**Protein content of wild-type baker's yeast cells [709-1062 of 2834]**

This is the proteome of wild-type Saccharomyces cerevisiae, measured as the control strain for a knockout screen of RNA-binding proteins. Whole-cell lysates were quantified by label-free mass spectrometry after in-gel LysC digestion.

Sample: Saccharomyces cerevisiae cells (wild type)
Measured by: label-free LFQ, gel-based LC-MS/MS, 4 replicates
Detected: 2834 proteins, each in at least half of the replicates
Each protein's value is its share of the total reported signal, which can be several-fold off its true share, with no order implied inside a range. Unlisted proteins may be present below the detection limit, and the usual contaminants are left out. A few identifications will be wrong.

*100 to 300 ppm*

| gene | protein id | protein |
| --- | --- | --- |
| ADE8 | P04161 | Phosphoribosylglycinamide formyltransferase |
| AIM17 | P23180 | Probable oxidoreductase AIM17 |
| AIM29 | P36154 | Altered inheritance rate of mitochondria protein 29 |
| AIM45 | Q12480 | Probable electron transfer flavoprotein subunit alpha, mitochondrial |
| ALT1 | P52893 | Alanine aminotransferase, mitochondrial |
| ARC15 | P40518 | Actin-related protein 2/3 complex subunit 5 |
| ARG4 | P04076 | Argininosuccinate lyase |
| ARG7 | Q04728 | Arginine biosynthesis bifunctional protein ArgJ, mitochondrial |
| ARO9 | P38840 | Aromatic amino acid aminotransferase 2 |
| ATP17 | Q06405 | ATP synthase subunit f, mitochondrial |
| BCH1 | Q05029 | Protein BCH1 |
| BDH1 | P39714 | (R,R)-butanediol dehydrogenase |
| BNA3 | P47039 | Probable kynurenine--oxoglutarate transaminase BNA3 |
| CDC39 | P25655 | General negative regulator of transcription subunit 1 |
| CDC53 | Q12018 | Cell division control protein 53 |
| CMD1 | P06787 | Calmodulin |
| CPR5 | P35176 | Peptidyl-prolyl cis-trans isomerase D |
| CRP1 | P38845 | Cruciform DNA-recognizing protein 1 |
| CSE1 | P33307 | Importin alpha re-exporter |
| CUB1 | Q08977 | Cu(2+) suppressing and bleomycin sensitive protein 1 |
| CWH41 | P53008 | Mannosyl-oligosaccharide glucosidase |
| DIS3 | Q08162 | Exosome complex exonuclease DIS3 |
| DLD2 | P46681 | D-2-hydroxyglutarate--pyruvate transhydrogenase DLD2 |
| DNM1 | P54861 | Dynamin-related protein DNM1 |
| DPH5 | P32469 | Diphthine methyl ester synthase |
| DUT1 | P33317 | Deoxyuridine 5'-triphosphate nucleotidohydrolase |
| ECM1 | P39715 | Shuttling pre-60S factor ECM1 |
| ECM29 | P38737 | Proteasome component ECM29 |
| ECM33 | P38248 | Cell wall protein ECM33 |
| EHT1 | P38295 | Medium-chain fatty acid ethyl ester synthase/esterase 2 |
| EIS1 | Q05050 | Eisosome protein 1 |
| EMC1 | P25574 | ER membrane protein complex subunit 1 |
| EMG1 | Q06287 | Ribosomal RNA small subunit methyltransferase NEP1 |
| EMP47 | P43555 | Protein EMP47 |
| ERG27 | Q12452 | 3-keto-steroid reductase ERG27 |
| ERG5 | P54781 | C-22 sterol desaturase ERG5 |
| ERG8 | P24521 | Phosphomevalonate kinase |
| ERV25 | P54837 | Endoplasmic reticulum vesicle protein 25 |
| ESS1 | P22696 | Peptidyl-prolyl cis-trans isomerase ESS1 |
| ETR1 | P38071 | Enoyl-[acyl-carrier-protein] reductase, mitochondrial |
| ETT1 | Q08421 | Enhancer of translation termination 1 |
| FCY1 | Q12178 | Cytosine deaminase |
| FMP41 | P53889 | Oxaloacetate tautomerase FMP41, mitochondrial |
| FPR4 | Q06205 | FK506-binding protein 4 |
| GAR1 | P28007 | H/ACA ribonucleoprotein complex subunit GAR1 |
| GCD2 | P12754 | Translation initiation factor eIF2B subunit delta |
| GCV3 | P39726 | Glycine cleavage system H protein, mitochondrial |
| GCY1 | P14065 | Glycerol 2-dehydrogenase (NADP(+)) |
| GET4 | Q12125 | Golgi to ER traffic protein 4 |
| GLO2 | Q05584 | Hydroxyacylglutathione hydrolase, cytoplasmic isozyme |
| GRX1 | P25373 | Glutaredoxin-1 |
| GSY2 | P27472 | Glycogen [starch] synthase isoform 2 |
| HEM1 | P09950 | 5-aminolevulinate synthase, mitochondrial |
| HEM13 | P11353 | Oxygen-dependent coproporphyrinogen-III oxidase |
| HEM2 | P05373 | Delta-aminolevulinic acid dehydratase |
| HEM3 | P28789 | Porphobilinogen deaminase |
| HGH1 | P48362 | Protein HGH1 |
| HMG1 | P12683 | 3-hydroxy-3-methylglutaryl-coenzyme A reductase 1 |
| HMO1 | Q03973 | High mobility group protein 1 |
| HMT1 | P38074 | Protein arginine N-methyltransferase 1 |
| HOG1 | P32485 | Mitogen-activated protein kinase HOG1 |
| HSP42 | Q12329 | Heat shock protein 42 |
| KRE33 | P53914 | RNA cytidine acetyltransferase |
| KRR1 | P25586 | KRR1 small subunit processome component |
| LCB2 | P40970 | Serine palmitoyltransferase 2 |
| LHP1 | P33399 | La protein homolog |
| LHS1 | P36016 | Heat shock protein 70 homolog LHS1 |
| LYS21 | Q12122 | Homocitrate synthase, mitochondrial |
| MDR1 | P53258 | GTPase-activating protein GYP2 |
| MDY2 | Q12285 | Ubiquitin-like protein MDY2 |
| MGE1 | P38523 | GrpE protein homolog, mitochondrial |
| MNN1 | P39106 | Alpha-1,3-mannosyltransferase MNN1 |
| MNN5 | P46982 | Alpha-1,2-mannosyltransferase MNN5 |
| MNN9 | P39107 | Mannan polymerase complexes subunit MNN9 |
| MPD2 | Q99316 | Protein disulfide isomerase MPD2 |
| MRP8 | P35719 | Uncharacterized protein MRP8 |
| MSC7 | P38694 | Putative aldehyde dehydrogenase-like protein YHR039C |
| MSS116 | P15424 | ATP-dependent RNA helicase MSS116, mitochondrial |
| MXR1 | P40029 | Peptide methionine sulfoxide reductase |
| NAP1 | P25293 | Nucleosome assembly protein |
| NAS6 | P50086 | Probable 26S proteasome regulatory subunit p28 |
| NCE102 | Q12207 | Non-classical export protein 2 |
| NIC96 | P34077 | Nucleoporin NIC96 |
| NIT3 | P49954 | Omega-amidase NIT3 |
| NMT1 | P14743 | Glycylpeptide N-tetradecanoyltransferase |
| NOC2 | P39744 | Nucleolar complex protein 2 |
| NPA3 | P47122 | GPN-loop GTPase 1 |
| NSE3 | Q05541 | Non-structural maintenance of chromosome element 3 |
| NSR1 | P27476 | Nuclear localization sequence-binding protein |
| NUM1 | Q00402 | Nuclear migration protein NUM1 |
| NUP1 | P20676 | Nucleoporin NUP1 |
| NUP133 | P36161 | Nucleoporin NUP133 |
| NUP159 | P40477 | Nucleoporin NUP159 |
| NUP188 | P52593 | Nucleoporin NUP188 |
| OSH7 | P38755 | Oxysterol-binding protein homolog 7 |
| PAN1 | P32521 | Actin cytoskeleton-regulatory complex protein PAN1 |
| PDX1 | P16451 | Pyruvate dehydrogenase complex protein X component, mitochondrial |
| PGA3 | Q12746 | Plasma membrane-associated coenzyme Q6 reductase PGA3 |
| PHB1 | P40961 | Prohibitin-1 |
| PHB2 | P50085 | Prohibitin-2 |
| PHO12/PHO11 | P38693 | Acid phosphatase PHO12 |
| PHO3 | P24031 | Constitutive acid phosphatase |
| PHO91 | P27514 | Low-affinity phosphate transporter PHO91 |
| PMU1 | P36069 | Probable phosphoglycerate mutase PMU1 |
| PNO1 | Q99216 | Pre-rRNA-processing protein PNO1 |
| PPT1 | P53043 | Serine/threonine-protein phosphatase T |
| PRC1 | P00729 | Carboxypeptidase Y |
| PRE1 | P22141 | Proteasome subunit beta type-4 |
| PRO1 | P32264 | Glutamate 5-kinase |
| PRP43 | P53131 | Pre-mRNA-splicing factor ATP-dependent RNA helicase PRP43 |
| PRS4 | P38063 | Ribose-phosphate pyrophosphokinase 4 |
| PSG1 | P36081 | PMA1 stabilization in the Golgi protein 1 |
| PUS4 | P48567 | tRNA pseudouridine synthase 4 |
| PUT2 | P07275 | Delta-1-pyrroline-5-carboxylate dehydrogenase, mitochondrial |
| PWP1 | P21304 | Periodic tryptophan protein 1 |
| RBG1 | P39729 | Ribosome-interacting GTPase 1 |
| REB1 | P21538 | DNA-binding protein REB1 |
| REE1 | P40893 | Regulation of enolase protein 1 |
| RHO1 | P06780 | GTP-binding protein RHO1 |
| RIB3 | Q99258 | 3,4-dihydroxy-2-butanone 4-phosphate synthase |
| RIM1 | P32445 | Single-stranded DNA-binding protein RIM1, mitochondrial |
| RPA49 | Q01080 | DNA-directed RNA polymerase I subunit RPA49 |
| RPL14B | P38754 | Large ribosomal subunit protein eL14B |
| RPL9A | P05738 | Large ribosomal subunit protein uL6A |
| RPN11 | P43588 | Ubiquitin carboxyl-terminal hydrolase RPN11 |
| RQC2 | Q12532 | Ribosome quality control complex subunit 2 |
| RRP1 | P35178 | Ribosomal RNA-processing protein 1 |
| RRP12 | Q12754 | Ribosomal RNA-processing protein 12 |
| RTF1 | P53064 | RNA polymerase-associated protein RTF1 |
| SEC16 | P48415 | COPII coat assembly protein SEC16 |
| SEC28 | P40509 | Coatomer subunit epsilon |
| SEC4 | P07560 | Ras-related protein SEC4 |
| SEC62 | P21825 | Translocation protein SEC62 |
| SEC66 | P33754 | Translocation protein SEC66 |
| SER2 | P42941 | Phosphoserine phosphatase |
| SFB3 | P38810 | SED5-binding protein 3 |
| SFH5 | P47008 | Phosphatidylinositol transfer protein SFH5 |
| SHS1 | Q07657 | Seventh homolog of septin 1 |
| SKI2 | P35207 | Antiviral helicase SKI2 |
| SLA1 | P32790 | Actin cytoskeleton-regulatory complex protein SLA1 |
| SLY1 | P22213 | Protein SLY1 |
| SPB1 | P25582 | 27S pre-rRNA (guanosine(2922)-2'-O)-methyltransferase |
| SPN1 | Q06505 | Transcription factor SPN1 |
| SRP54 | P20424 | Signal recognition particle subunit SRP54 |
| SRP72 | P38688 | Signal recognition particle subunit SRP72 |
| SSE2 | P32590 | Heat shock protein homolog SSE2 |
| SSO1 | P32867 | Protein SSO1 |
| SSS1 | P35179 | Protein transport protein SSS1 |
| STH1 | P32597 | Nuclear protein STH1/NPS1 |
| STO1 | P34160 | Nuclear cap-binding protein complex subunit 1 |
| SUI1 | P32911 | Eukaryotic translation initiation factor eIF-1 |
| SVF1 | Q05515 | Ceramide-binding protein SVF1 |
| SWP1 | Q02795 | Dolichyl-diphosphooligosaccharide--protein glycosyltransferase subunit SWP1 |
| TCB1 | Q12466 | Tricalbin-1 |
| TCB2 | P48231 | Tricalbin-2 |
| TIF35 | Q04067 | Eukaryotic translation initiation factor 3 subunit G |
| TIF4632 | P39936 | Eukaryotic initiation factor 4F subunit p130 |
| TMA22 | P47089 | Translation machinery-associated protein 22 |
| TMA46 | Q12000 | Translation machinery-associated protein 46 |
| TOM1 | Q03280 | E3 ubiquitin-protein ligase TOM1 |
| TPM1 | P17536 | Tropomyosin-1 |
| TRM82 | Q03774 | tRNA (guanine-N(7)-)-methyltransferase non-catalytic subunit TRM82 |
| TSR1 | Q07381 | Ribosome biogenesis protein TSR1 |
| TUM1 | Q08686 | Thiosulfate sulfurtransferase TUM1 |
| TY1B-PR1 | P0C2I9 | Transposon Ty1-PR1 Gag-Pol polyprotein |
| UBA2 | P52488 | Ubiquitin-activating enzyme E1-like |
| UBC1 | P21734 | Ubiquitin-conjugating enzyme E2 1 |
| UBC9 | P50623 | SUMO-conjugating enzyme UBC9 |
| UBP2 | Q01476 | Ubiquitin carboxyl-terminal hydrolase 2 |
| URA8 | P38627 | CTP synthase 2 |
| UTP22 | P53254 | U3 small nucleolar RNA-associated protein 22 |
| VMA6 | P32366 | V-type proton ATPase subunit d |
| VPS13 | Q07878 | Intermembrane lipid transfer protein VPS13 |
| VPS74 | Q06385 | Vacuolar protein sorting-associated protein 74 |
| WBP1 | P33767 | Dolichyl-diphosphooligosaccharide--protein glycosyltransferase subunit WBP1 |
| YCF1 | P39109 | Metal resistance protein YCF1 |
| YCP4 | P25349 | Flavoprotein-like protein YCP4 |
| YGK1 | P53144 | 5'-deoxynucleotidase YGK1 |
| YHM2 | Q04013 | Citrate/oxoglutarate carrier protein |
| YIP3 | P53633 | Prenylated Rab acceptor 1 |
| YJL068C | P40363 | S-formylglutathione hydrolase |
| YKL033W-A | Q86ZR7 | Probable pseudouridine-5'-phosphatase YKL033W-A |
| YMR027W | Q04371 | Damage-control phosphatase YMR027W |
| YPD1 | Q07688 | Phosphorelay intermediate protein YPD1 |
| YPT31 | P38555 | GTP-binding protein YPT31/YPT8 |
| YPT7 | P32939 | Ypt/Rab-type GTPase YPT7 |
| YTM1 | Q12024 | Ribosome biogenesis protein YTM1 |

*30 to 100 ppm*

| gene name | accession | protein |
| --- | --- | --- |
| ACP1 | P32463 | Acyl carrier protein, mitochondrial |
| AIM2 | P39721 | Protein AIM2 |
| ALB1 | P47019 | Ribosome biogenesis protein ALB1 |
| ALD2/ALD3 | P47771 | Aldehyde dehydrogenase [NAD(P)+] 1 |
| ARC18 | Q05933 | Actin-related protein 2/3 complex subunit 3 |
| ARG1 | P22768 | Argininosuccinate synthase |
| ATP4 | P05626 | ATP synthase subunit 4, mitochondrial |
| BLM10 | P43583 | Proteasome activator BLM10 |
| BRE1 | Q07457 | E3 ubiquitin-protein ligase BRE1 |
| BRE5 | P53741 | UBP3-associated protein BRE5 |
| CAF20 | P12962 | Cap-associated protein CAF20 |
| CAP2 | P13517 | F-actin-capping protein subunit beta |
| CBC2 | Q08920 | Nuclear cap-binding protein subunit 2 |
| CDC21 | P06785 | Thymidylate synthase |
| CDC28 | P00546 | Cyclin-dependent kinase 1 |
| CET1 | O13297 | mRNA-capping enzyme subunit beta |
| CEX1 | Q12453 | Cytoplasmic export protein 1 |
| CIR2 | Q08822 | Probable electron transfer flavoprotein-ubiquinone oxidoreductase, mitochondrial |
| CNS1 | P33313 | Hsp70/Hsp90 co-chaperone CNS1 |
| CSR1 | Q06705 | Phosphatidylinositol transfer protein CSR1 |
| DBP10 | Q12389 | ATP-dependent RNA helicase DBP10 |
| DBP9 | Q06218 | ATP-dependent RNA helicase DBP9 |
| DDI1 | P40087 | DNA damage-inducible protein 1 |
| DIM1 | P41819 | Dimethyladenosine transferase |
| DOA1 | P36037 | Protein DOA1 |
| DPL1 | Q05567 | Sphingosine-1-phosphate lyase |
| DRE2 | P36152 | Fe-S cluster assembly protein DRE2 |
| DSK2 | P48510 | Ubiquitin domain-containing protein DSK2 |
| DUS3 | Q06053 | tRNA-dihydrouridine(47) synthase [NAD(P)(+)] |
| EBP2 | P36049 | rRNA-processing protein EBP2 |
| ELP2 | P42935 | Elongator complex protein 2 |
| ELP3 | Q02908 | Elongator complex protein 3 |
| EMI2 | Q04409 | Putative glucokinase-2 |
| EMW1 | P42842 | Essential for maintenance of the cell wall protein 1 |
| ENP1 | P38333 | Essential nuclear protein 1 |
| ENP2 | P48234 | Ribosome biogenesis protein ENP2 |
| EPS1 | P40557 | ER-retained PMA1-suppressing protein 1 |
| ERG12 | P07277 | Mevalonate kinase |
| ERG3 | P32353 | Delta(7)-sterol 5(6)-desaturase ERG3 |
| ERO1 | Q03103 | Endoplasmic oxidoreductin-1 |
| EUG1 | P32474 | Protein disulfide-isomerase EUG1 |
| FAA3 | P39002 | Long-chain-fatty-acid--CoA ligase 3 |
| FES1 | P38260 | Hsp70 nucleotide exchange factor FES1 |
| FRE1 | P32791 | Ferric/cupric reductase transmembrane component 1 |
| GCD6 | P32501 | Translation initiation factor eIF2B subunit epsilon |
| GIM5 | Q04493 | Prefoldin subunit 5 |
| GIR2 | Q03768 | Protein GIR2 |
| GLO1 | P50107 | Glyoxalase I |
| GRE2 | Q12068 | NADPH-dependent methylglyoxal reductase GRE2 |
| GRX2 | P17695 | Glutaredoxin-2 |
| GSH1 | P32477 | Glutamate--cysteine ligase |
| GTT1 | P40582 | Glutathione S-transferase 1 |
| HAM1 | P47119 | Inosine triphosphate pyrophosphatase |
| HEM12 | P32347 | Uroporphyrinogen decarboxylase |
| HIS5 | P07172 | Histidinol-phosphate aminotransferase |
| IFA38 | P38286 | Very-long-chain 3-oxoacyl-CoA reductase |
| IMH1 | Q06704 | Golgin IMH1 |
| IRC24 | P40580 | Benzil reductase ((S)-benzoin forming) IRC24 |
| IXR1 | P33417 | Intrastrand cross-link recognition protein |
| KGD2 | P19262 | Dihydrolipoyllysine-residue succinyltransferase component of 2-oxoglutarate dehydrogenase complex, mitochondrial |
| KTR3 | P38130 | Probable mannosyltransferase KTR3 |
| LOC1 | P43586 | 60S ribosomal subunit assembly/export protein LOC1 |
| LSB3 | P43603 | LAS seventeen-binding protein 3 |
| MAK21 | Q12176 | Ribosome biogenesis protein MAK21 |
| MCA1 | Q08601 | Metacaspase-1 |
| MCM6 | P53091 | DNA replication licensing factor MCM6 |
| MEX67 | Q99257 | mRNA export factor MEX67 |
| MLC1 | P53141 | Myosin light chain 1 |
| MNN11 | P46985 | Probable alpha-1,6-mannosyltransferase MNN11 |
| MRD1 | Q06106 | Multiple RNA-binding domain-containing protein 1 |
| MRPL8 | P22353 | Large ribosomal subunit protein bL17m |
| MSC1 | Q03104 | Meiotic sister chromatid recombination protein 1 |
| MSH2 | P25847 | DNA mismatch repair protein MSH2 |
| MSN5 | P52918 | Protein MSN5 |
| MTR10 | Q99189 | mRNA transport regulator MTR10 |
| NAB6 | Q03735 | RNA-binding protein NAB6 |
| NAN1 | Q02931 | NET1-associated nuclear protein 1 |
| NFS1 | P25374 | Cysteine desulfurase, mitochondrial |
| NHP2 | P32495 | H/ACA ribonucleoprotein complex subunit NHP2 |
| NMD3 | P38861 | 60S ribosomal export protein NMD3 |
| NOP12 | Q08208 | Nucleolar protein 12 |
| NOP14 | Q99207 | Nucleolar complex protein 14 |
| NOP16 | P40007 | Nucleolar protein 16 |
| NOP4 | P37838 | Nucleolar protein 4 |
| NPC2 | Q12408 | Phosphatidylglycerol/phosphatidylinositol transfer protein |
| NSA2 | P40078 | Ribosome biogenesis protein NSA2 |
| NUP145 | P49687 | Nucleoporin NUP145 |
| NUP57 | P48837 | Nucleoporin NUP57 |
| NUP60 | P39705 | Nucleoporin NUP60 |
| PAF1 | P38351 | RNA polymerase II-associated protein 1 |
| PAN6 | P40459 | Pantoate--beta-alanine ligase |
| PHO84 | P25297 | Inorganic phosphate transporter PHO84 |
| PMT1 | P33775 | Dolichyl-phosphate-mannose--protein mannosyltransferase 1 |
| POL5 | P39985 | rDNA transcriptional regulator POL5 |
| PRE3 | P38624 | Proteasome subunit beta type-1 |
| PRX1 | P34227 | Peroxiredoxin PRX1, mitochondrial |
| PTC2 | P39966 | Protein phosphatase 2C homolog 2 |
| PUP1 | P25043 | Proteasome subunit beta type-2 |
| RAS2 | P01120 | Ras-like protein 2 |
| RAT1 | Q02792 | 5'-3' exoribonuclease 2 |
| RCK2 | P38623 | Serine/threonine-protein kinase RCK2 |
| RET1 | P22276 | DNA-directed RNA polymerase III subunit RPC2 |
| RET3 | P53600 | Coatomer subunit zeta |
| RIA1 | P53893 | Ribosome assembly protein 1 |
| RIB1 | P38066 | GTP cyclohydrolase-2 |
| RIX1 | P38883 | Pre-rRNA-processing protein RIX1 |
| RLP24 | Q07915 | Ribosome biogenesis protein RLP24 |
| RPB11 | P38902 | DNA-directed RNA polymerase II subunit RPB11 |
| RPC82 | P32349 | DNA-directed RNA polymerase III subunit RPC3 |
| RPF2 | P36160 | Ribosome biogenesis protein RPF2 |
| RPN10 | P38886 | 26S proteasome regulatory subunit RPN10 |
| RPO26 | P20435 | DNA-directed RNA polymerases I, II, and III subunit RPABC2 |
| RRB1 | Q04225 | Ribosome assembly protein RRB1 |
| RSC8 | P43609 | Chromatin structure-remodeling complex protein RSC8 |
| SDA1 | P53313 | Protein SDA1 |
| SDS22 | P36047 | Protein phosphatase 1 regulatory subunit SDS22 |
| SEC17 | P32602 | Alpha-soluble NSF attachment protein |
| SHB17 | P36136 | Sedoheptulose 1,7-bisphosphatase |
| SIN3 | P22579 | Transcriptional regulatory protein SIN3 |
| SKI8 | Q02793 | Antiviral protein SKI8 |
| SKP1 | P52286 | Suppressor of kinetochore protein 1 |
| SLA2 | P33338 | Protein SLA2 |
| SLC1 | P33333 | 1-acyl-sn-glycerol-3-phosphate acyltransferase |
| SMC1 | P32908 | Structural maintenance of chromosomes protein 1 |
| SMI1 | P32566 | Cell wall assembly regulator SMI1 |
| SMT3 | Q12306 | Ubiquitin-like protein SMT3 |
| SOL3 | P38858 | 6-phosphogluconolactonase 3 |
| SOP4 | P39543 | Protein SOP4 |
| SPA2 | P23201 | Protein SPA2 |
| SPE2 | P21182 | S-adenosylmethionine decarboxylase proenzyme |
| SRP101 | P32916 | Signal recognition particle receptor subunit alpha homolog |
| SSH1 | P38353 | Sec sixty-one protein homolog |
| SSO2 | P39926 | Protein SSO2 |
| SUR2 | P38992 | Sphingolipid C4-hydroxylase SUR2 |
| SYP1 | P25623 | Suppressor of yeast profilin deletion |
| TAF14 | P35189 | Transcription initiation factor TFIID subunit 14 |
| TDA3 | P38758 | Putative oxidoreductase TDA3 |
| TFA2 | P36145 | Transcription initiation factor IIE subunit beta |
| THO1 | P40040 | Protein THO1 |
| THO2 | P53552 | THO complex subunit 2 |
| TIM50 | Q02776 | Mitochondrial import inner membrane translocase subunit TIM50 |
| TMA20 | P89886 | Translation machinery-associated protein 20 |
| TOM71 | P38825 | Protein TOM71 |
| TOP2 | P06786 | DNA topoisomerase 2 |
| TRL1 | P09880 | tRNA ligase |
| TRM11 | Q12463 | tRNA (guanine(10)-N(2))-methyltransferase |
| TRM5 | P38793 | tRNA (guanine(37)-N(1))-methyltransferase |
| TRM8 | Q12009 | tRNA (guanine-N(7)-)-methyltransferase |
| TY1B-BL | Q12490 | Transposon Ty1-BL Gag-Pol polyprotein |
| UBP3 | Q01477 | Ubiquitin carboxyl-terminal hydrolase 3 |
| USO1 | P25386 | Intracellular protein transport protein USO1 |
| UTP20 | P35194 | U3 small nucleolar RNA-associated protein 20 |
| UTP8 | P53276 | U3 small nucleolar RNA-associated protein 8 |
| VID27 | P40157 | Vacuolar import and degradation protein 27 |
| VPS4 | P52917 | Vacuolar protein sorting-associated protein 4 |
| YBR053C | P38235 | Uncharacterized protein YBR053C |
| YFR006W | P43590 | Uncharacterized peptidase YFR006W |
| YGL039W | P53183 | Putative uncharacterized oxidoreductase YGL039W |
| YGR130C | P53278 | Uncharacterized protein YGR130C |
| YGR210C | P42942 | Uncharacterized GTP-binding protein YGR210C |
| YLR257W | Q06146 | Uncharacterized protein YLR257W |
| YLR363W-A | Q3E747 | Uncharacterized protein YLR363W-A |
| YLR419W | Q06698 | Putative ATP-dependent RNA helicase YLR419W |
| YNL108C | P53929 | Uncharacterized protein YNL108C |
| YOR283W | Q12040 | Broad-specificity phosphatase YOR283W |
| YPR063C | Q12160 | Uncharacterized protein YPR063C |
| YSA1 | Q01976 | ADP-ribose pyrophosphatase |